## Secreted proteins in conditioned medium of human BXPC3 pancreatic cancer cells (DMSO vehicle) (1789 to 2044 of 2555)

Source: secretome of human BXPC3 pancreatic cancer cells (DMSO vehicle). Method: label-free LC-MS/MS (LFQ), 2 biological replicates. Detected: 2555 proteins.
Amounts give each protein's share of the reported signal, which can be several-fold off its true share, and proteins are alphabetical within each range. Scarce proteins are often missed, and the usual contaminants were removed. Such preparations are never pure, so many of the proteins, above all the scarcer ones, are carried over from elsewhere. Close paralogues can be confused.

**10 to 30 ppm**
AAMDC (Mth938 domain-containing protein)
ABCF1 (ATP-binding cassette sub-family F member 1)
ABHD10 (Palmitoyl-protein thioesterase ABHD10, mitochondrial)
ABRAXAS2 (BRISC complex subunit Abraxas 2)
ACOT1/ACOT2 (Acyl-coenzyme A thioesterase 1)
ADISSP (Adipose-secreted signaling protein)
ADRM1 (Proteasomal ubiquitin receptor ADRM1)
AK8 (Adenylate kinase 8)
AKAP13 (A-kinase anchor protein 13)
AKAP9 (A-kinase anchor protein 9)
AKR1C2 (Aldo-keto reductase family 1 member C2)
ANTXR1 (Anthrax toxin receptor 1)
AP2M1 (AP-2 complex subunit mu)
ARFGAP2 (ADP-ribosylation factor GTPase-activating protein 2)
ARFGEF1 (Brefeldin A-inhibited guanine nucleotide-exchange protein 1)
ARHGEF1 (Rho guanine nucleotide exchange factor 1)
ARHGEF2 (Rho guanine nucleotide exchange factor 2)
ASH2L (Set1/Ash2 histone methyltransferase complex subunit ASH2)
ASL (Argininosuccinate lyase)
ATP5IF1 (ATPase inhibitor, mitochondrial)
B4GALT3 (Beta-1,4-galactosyltransferase 3)
BCAR1 (Breast cancer anti-estrogen resistance protein 1)
BMP7 (Bone morphogenetic protein 7)
BROX (BRO1 domain-containing protein BROX)
BSDC1 (BSD domain-containing protein 1)
BTF3 (Transcription factor BTF3)
BUD13 (BUD13 homolog)
C11orf68 (UPF0696 protein C11orf68)
C5orf22 (UPF0489 protein C5orf22)
C9orf78 (Splicing factor C9orf78)
CA2 (Carbonic anhydrase 2)
CAD (Multifunctional protein CAD)
CC2D1A (Coiled-coil and C2 domain-containing protein 1A)
CC2D1B (Coiled-coil and C2 domain-containing protein 1B)
CCDC124 (Coiled-coil domain-containing protein 124)
CDC42BPB (Serine/threonine-protein kinase MRCK beta)
CDH5 (Cadherin-5)
CDKN2AIPNL (CDKN2AIP N-terminal-like protein)
CDON (Cell adhesion molecule-related/down-regulated by oncogenes)
CES2 (Cocaine esterase)
CETN2/CETN1 (Centrin-2)
CGN (Cingulin)
CHMP1B (Charged multivesicular body protein 1b)
CHP1 (Calcineurin B homologous protein 1)
CIB1 (Calcium and integrin-binding protein 1)
CLIP2 (CAP-Gly domain-containing linker protein 2)
CNOT3 (CCR4-NOT transcription complex subunit 3)
COMT (Catechol O-methyltransferase)
COPB1 (Coatomer subunit beta)
COPG2 (Coatomer subunit gamma-2)
CPD (Carboxypeptidase D)
CPSF2 (Cleavage and polyadenylation specificity factor subunit 2)
CRELD2 (Protein disulfide isomerase CRELD2)
CRKL (Crk-like protein)
CRYBG1 (Beta/gamma crystallin domain-containing protein 1)
CSNK2B (Casein kinase II subunit beta)
CUL1 (Cullin-1)
CWC15 (Spliceosome-associated protein CWC15 homolog)
CYFIP1/CYFIP2 (Cytoplasmic FMR1-interacting protein 1)
DCAF7 (DDB1- and CUL4-associated factor 7)
DDX19B/DDX19A (ATP-dependent RNA helicase DDX19B)
DHX38 (Pre-mRNA-splicing factor ATP-dependent RNA helicase PRP16)
DKC1 (H/ACA ribonucleoprotein complex subunit DKC1)
DSC2 (Desmocollin-2)
DYNLL1 (Dynein light chain 1, cytoplasmic)
EHMT2 (Histone-lysine N-methyltransferase EHMT2)
EIF2B1 (Translation initiation factor eIF2B subunit alpha)
EIF4EBP1 (Eukaryotic translation initiation factor 4E-binding protein 1)
EML3 (Echinoderm microtubule-associated protein-like 3)
ENO2 (Gamma-enolase)
ENOPH1 (Enolase-phosphatase E1)
ENY2 (Transcription and mRNA export factor ENY2)
EPHA2 (Ephrin type-A receptor 2)
EPN1 (Epsin-1)
EPS8 (Epidermal growth factor receptor kinase substrate 8)
ERBB3 (Receptor tyrosine-protein kinase erbB-3)
ETF1 (Eukaryotic peptide chain release factor subunit 1)
ETFA (Electron transfer flavoprotein subunit alpha, mitochondrial)
EXOSC9 (Exosome complex component RRP45)
FAF1 (FAS-associated factor 1)
FBN1 (Fibrillin-1)
FHOD1 (FH1/FH2 domain-containing protein 1)
FTL (Ferritin light chain)
GALM (Galactose mutarotase)
GAS6 (Growth arrest-specific protein 6)
GCLM (Glutamate--cysteine ligase regulatory subunit)
GFPT1 (Glutamine--fructose-6-phosphate aminotransferase [isomerizing] 1)
GINS4 (DNA replication complex GINS protein SLD5)
GKN1 (Gastrokine-1)
GNAI2/GNAI1 (Guanine nucleotide-binding protein G(i) subunit alpha-2)
GNPDA1 (Glucosamine-6-phosphate deaminase 1)
GOLGA2 (Golgin subfamily A member 2)
GOLIM4 (Golgi integral membrane protein 4)
GOPC (Golgi-associated PDZ and coiled-coil motif-containing protein)
GPHN (Gephyrin)
GRHPR (Glyoxylate reductase/hydroxypyruvate reductase)
GUK1 (Guanylate kinase)
H6PD (GDH/6PGL endoplasmic bifunctional protein)
HGS (Hepatocyte growth factor-regulated tyrosine kinase substrate)
HOMER1 (Homer protein homolog 1)
HOMER3 (Homer protein homolog 3)
HSD17B10 (3-hydroxyacyl-CoA dehydrogenase type-2)
HUWE1 (E3 ubiquitin-protein ligase HUWE1)
HYPK (Huntingtin-interacting protein K)
IDUA (Alpha-L-iduronidase)
IFIT2 (Interferon-induced protein with tetratricopeptide repeats 2)
IGF2BP2 (Insulin-like growth factor 2 mRNA-binding protein 2)
IL1RAP (Interleukin-1 receptor accessory protein)
IL6ST (Interleukin-6 receptor subunit beta)
INHBA (Inhibin beta A chain)
INTS13 (Integrator complex subunit 13)
IPO9 (Importin-9)
JMJD8 (JmjC domain-containing protein 8)
KIAA1217 (Sickle tail protein homolog)
KIFBP (KIF-binding protein)
KLC3 (Kinesin light chain 3)
L1RE1 (LINE-1 retrotransposable element ORF1 protein)
LARP4 (La-related protein 4)
LGALS7 (Galectin-7)
LSM2 (U6 snRNA-associated Sm-like protein LSm2)
LXN (Latexin)
LZTFL1 (Leucine zipper transcription factor-like protein 1)
MANF (Mesencephalic astrocyte-derived neurotrophic factor)
MAP7 (Ensconsin)
MAPK14 (Mitogen-activated protein kinase 14)
MAPRE2 (Microtubule-associated protein RP/EB family member 2)
MATR3 (Matrin-3)
MAX (Protein max)
MBNL3 (Muscleblind-like protein 3)
MBP (Myelin basic protein)
MCM7 (DNA replication licensing factor MCM7)
MCTS1/MCTS2 (Malignant T-cell-amplified sequence 1)
METTL3 (N(6)-adenosine-methyltransferase catalytic subunit METTL3)
MGAT1 (Alpha-1,3-mannosyl-glycoprotein 2-beta-N-acetylglucosaminyltransferase)
MGAT2 (Alpha-1,6-mannosyl-glycoprotein 2-beta-N-acetylglucosaminyltransferase)
MGME1 (Mitochondrial genome maintenance exonuclease 1)
MICA (MHC class I polypeptide-related sequence A)
MINPP1 (Multiple inositol polyphosphate phosphatase 1)
MPST (3-mercaptopyruvate sulfurtransferase)
MSH2 (DNA mismatch repair protein Msh2)
MSRA (Mitochondrial peptide methionine sulfoxide reductase)
MTREX (Exosome RNA helicase MTR4)
NAA10 (N-alpha-acetyltransferase 10)
NCKAP1 (Nck-associated protein 1)
NFYC (Nuclear transcription factor Y subunit gamma)
NHP2 (H/ACA ribonucleoprotein complex subunit 2)
NHSL3 (NHS-like protein 3)
NIF3L1 (NIF3-like protein 1)
NMT1 (Glycylpeptide N-tetradecanoyltransferase 1)
NRAS/KRAS (GTPase NRas)
NRBP1 (Nuclear receptor-binding protein)
NRG1 (Pro-neuregulin-1, membrane-bound isoform)
NSF (Vesicle-fusing ATPase)
NT5C2 (Cytosolic purine 5'-nucleotidase)
NT5DC1 (5'-nucleotidase domain-containing protein 1)
NUDT19 (Acyl-coenzyme A diphosphatase NUDT19)
OGFOD1 (Prolyl 3-hydroxylase OGFOD1)
PARN (Poly(A)-specific ribonuclease PARN)
PCDHGA9/PCDHGA4 (Protocadherin gamma-A9)
PCSK5 (Proprotein convertase subtilisin/kexin type 5)
PCYT2 (Ethanolamine-phosphate cytidylyltransferase)
PDS5A (Sister chromatid cohesion protein PDS5 homolog A)
PDS5B (Sister chromatid cohesion protein PDS5 homolog B)
PELP1 (Proline-, glutamic acid- and leucine-rich protein 1)
PHF6 (PHD finger protein 6)
PI3 (Elafin)
PIH1D1 (PIH1 domain-containing protein 1)
PLD3 (5'-3' exonuclease PLD3)
POFUT1 (GDP-fucose protein O-fucosyltransferase 1)
POGLUT3 (Protein O-glucosyltransferase 3)
POLE3 (DNA polymerase epsilon subunit 3)
POMP (Proteasome maturation protein)
PPM1A (Protein phosphatase 1A)
PPM1F (Protein phosphatase 1F)
PQBP1 (Polyglutamine-binding protein 1)
PRKRA (Interferon-inducible double-stranded RNA-dependent protein kinase activator A)
PRP4K (Serine/threonine-protein kinase PRP4 homolog)
PRPS1/PRPS1L1 (Ribose-phosphate pyrophosphokinase 1)
PSMD12 (26S proteasome non-ATPase regulatory subunit 12)
PTGES2 (Prostaglandin E synthase 2)
PTPN11 (Tyrosine-protein phosphatase non-receptor type 11)
PTPN6 (Tyrosine-protein phosphatase non-receptor type 6)
QDPR (Dihydropteridine reductase)
RAB11FIP1 (Rab11 family-interacting protein 1)
RABGAP1 (Rab GTPase-activating protein 1)
RABIF (Guanine nucleotide exchange factor MSS4)
RABL6 (Rab-like protein 6)
RAMAC/RAMACL (RNA guanine-N7 methyltransferase activating subunit)
RAP1GDS1 (Rap1 GTPase-GDP dissociation stimulator 1)
RBM26 (RNA-binding protein 26)
RNF113A (E3 ubiquitin-protein ligase RNF113A)
ROBO1 (Roundabout homolog 1)
RPL14 (Large ribosomal subunit protein eL14)
RPL27A (Large ribosomal subunit protein uL15)
RPS11 (Small ribosomal subunit protein uS17)
RPS17 (Small ribosomal subunit protein eS17)
RPS5 (Small ribosomal subunit protein uS7)
RPS8 (Small ribosomal subunit protein eS8)
RTCA (RNA 3'-terminal phosphate cyclase)
RWDD1 (RWD domain-containing protein 1)
SART3 (Spliceosome associated factor 3, U4/U6 recycling protein)
SCARB2 (Lysosome membrane protein 2)
SDF2L1 (Stromal cell-derived factor 2-like protein 1)
SERPINB8 (Serpin B8)
SETD7 (Histone-lysine N-methyltransferase SETD7)
SHPK (Sedoheptulokinase)
SLC12A2 (Solute carrier family 12 member 2)
SLC1A5 (Neutral amino acid transporter B(0))
SLC4A1AP (Kanadaptin)
SNRNP27 (U4/U6.U5 small nuclear ribonucleoprotein 27 kDa protein)
SNW1 (SNW domain-containing protein 1)
SNX2 (Sorting nexin-2)
SNX27 (Sorting nexin-27)
SPECC1L (Cytospin-A)
SPIN1 (Spindlin-1)
SPR (Sepiapterin reductase)
SRP68 (Signal recognition particle subunit SRP68)
SRRM1 (Serine/arginine repetitive matrix protein 1)
STK3 (Serine/threonine-protein kinase 3)
STK39 (STE20/SPS1-related proline-alanine-rich protein kinase)
STRN (Striatin)
STX4 (Syntaxin-4)
STX6 (Syntaxin-6)
SYK (Tyrosine-protein kinase SYK)
TFCP2/TFCP2L1 (Alpha-globin transcription factor CP2)
THOC7 (THO complex subunit 7)
THUMPD1 (THUMP domain-containing protein 1)
TIPRL (TIP41-like protein)
TMA7/TMA7B (Translation machinery-associated protein 7)
TOR1AIP1 (Torsin-1A-interacting protein 1)
TP63 (Tumor protein 63)
TRIR (Telomerase RNA component interacting RNase)
TSC22D1/TSC22D3 (TSC22 domain family protein 1)
TTC9C (Tetratricopeptide repeat protein 9C)
UBA3 (NEDD8-activating enzyme E1 catalytic subunit)
UBE2C (Ubiquitin-conjugating enzyme E2 C)
UBE2L6 (Ubiquitin/ISG15-conjugating enzyme E2 L6)
UBQLN4 (Ubiquilin-4)
UFC1 (Ubiquitin-fold modifier-conjugating enzyme 1)
UHRF1 (E3 ubiquitin-protein ligase UHRF1)
UPF1 (Regulator of nonsense transcripts 1)
USP39 (Ubiquitin carboxyl-terminal hydrolase 39)
USP9X/USP9Y (Ubiquitin carboxyl-terminal hydrolase 9X)
UTP14A (U3 small nucleolar RNA-associated protein 14 homolog A)
UXS1 (UDP-glucuronic acid decarboxylase 1)
VCAN (Versican core protein)
VPS28 (Vacuolar protein sorting-associated protein 28 homolog)
WASF2 (Actin-binding protein WASF2)
WASHC2C (WASH complex subunit 2C)
WASL (Actin nucleation-promoting factor WASL)
WBP4 (WW domain-binding protein 4)
WDR44 (WD repeat-containing protein 44)
XRCC1 (DNA repair protein XRCC1)
YTHDC1 (YTH domain-containing protein 1)
ZFR (Zinc finger RNA-binding protein)
ZNF787 (Zinc finger protein 787)